Isochenodeoxycholic acid

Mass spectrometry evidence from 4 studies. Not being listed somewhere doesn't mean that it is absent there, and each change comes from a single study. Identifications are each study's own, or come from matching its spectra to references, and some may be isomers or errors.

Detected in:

- blood serum (Homo sapiens)  3 studies
- feces (Homo sapiens)  1 study

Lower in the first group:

- cholelithiasis with Liver Qi Stagnation syndrome vs healthy, in serum of adults with cholelithiasis vs serum of adults: 1.9× (n=30)
- cholelithiasis with Liver-Gallbladder Damp-Heat syndrome vs healthy, in serum of adults with cholelithiasis vs serum of adults: 6× (n=28)